**Arabidopsis thaliana SBT1.4, Subtilisin-like protease SBT1.4 [Q9LVJ1]**

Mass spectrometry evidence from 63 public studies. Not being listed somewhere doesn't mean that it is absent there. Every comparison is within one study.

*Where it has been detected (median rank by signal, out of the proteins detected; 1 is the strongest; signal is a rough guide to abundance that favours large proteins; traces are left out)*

root — rank 330 of 4800 (7 studies, 200 to 890)
leaf epidermis (Arabidopsis thaliana with Fusarium graminearum) — rank 320 of 3600 (1 study)
leaf epidermis — rank 400 of 3700 (1 study)
leaf — rank 400 of 2300 (16 studies, middle half 240 to 600)
shoot — rank 560 of 4100 (6 studies, 260 to 2100)
seed — rank 360 of 1400 (3 studies, 270 to 450)
dry seed — rank 530 of 2800 (1 study)
seedling — rank 840 of 3900 (20 studies, middle half 480 to 1100)
rosette — rank 850 of 3100 (4 studies, 450 to 1100)
whole plant — rank 1100 of 4800 (4 studies, 560 to 1600)
seedling (Arabidopsis thaliana with Actinacidiphila cocklensis) — rank 1400 of 2400 (1 study)
seedling (Arabidopsis thaliana with Actinacidiphila bryophytorum) — rank 1400 of 2400 (1 study)
mature pollen — rank 2100 of 3700 (1 study)

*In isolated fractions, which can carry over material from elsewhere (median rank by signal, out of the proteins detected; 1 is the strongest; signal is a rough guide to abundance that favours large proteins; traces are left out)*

leaf apoplast, apoplastic fluid (Arabidopsis thaliana with Albugo laibachii) — rank 96 of 2000 (1 study)
leaf, apoplastic fluid — rank 84 of 1300 (1 study)
leaf apoplast, apoplastic fluid — rank 130 of 1800 (1 study)
leaf, ammonium sulfate fraction — rank 120 of 1300 (1 study)
hypocotyl, cytosol — rank 220 of 2900 (1 study)
leaf apoplast, apoplastic fluid (Arabidopsis thaliana with Albugo candida) — rank 190 of 2000 (1 study)
cotyledon, soluble fraction — rank 290 of 1800 (1 study)
leaf, soluble fraction — rank 330 of 2000 (2 studies, 84 to 570)
seed, monosomes — rank 690 of 6300 (1 study)
seed, polysomes — rank 710 of 5300 (1 study)

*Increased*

seeds of Arabidopsis thaliana Col-0 | 72 h vs 48 h after imbibition | 1.5-fold (n=3)
seedlings of Arabidopsis thaliana Col-0 | 150 mM NaCl for 2 days vs untreated, in Col-0 | 1.8-fold (n=3)
Arabidopsis thaliana cell suspension cultures | light-grown vs dark-grown | 1.6-fold (n=4)
Arabidopsis thaliana Col-0 plants | carbon starvation vs control with carbon | 2.8-fold (n=4)
Arabidopsis thaliana Col-0 plants | nitrogen starvation vs control with nitrogen | 3.1-fold (n=4)
Arabidopsis thaliana plants | carbon starvation vs control with carbon, in atg5 knockout | 1.9-fold (n=4)
Arabidopsis thaliana plants | nitrogen starvation vs control with nitrogen, in atg5 knockout | 2.3-fold (n=4); this study has 4 more such comparisons

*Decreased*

dry seeds of Arabidopsis thaliana | YFP-AFP2 overexpression vs Col-0 wild type | 2.3-fold (n=3)
leaves of 28-day-old Arabidopsis thaliana plants | pNHP1 line vs wild type | 2-fold (n=3)
leaves of 28-day-old Arabidopsis thaliana plants | pNHP2 line vs wild type | 1.9-fold (n=3)
roots of Arabidopsis thaliana seedlings | G. diazotrophicus PAL5 volatiles (21 days) vs no volatiles | 1.7-fold (n=3)
seeds of Arabidopsis thaliana Col-0 | 26 h vs 6 h after imbibition | 2-fold (n=3)
seeds of Arabidopsis thaliana accession Col-0 | imbibed (48 h) vs freshly harvested seeds, polysomal fraction | 3.4-fold (n=3)
whole Arabidopsis thaliana plants | var1-1 mutant vs wild type, under cold stress at 12 °C | 2-fold (n=3)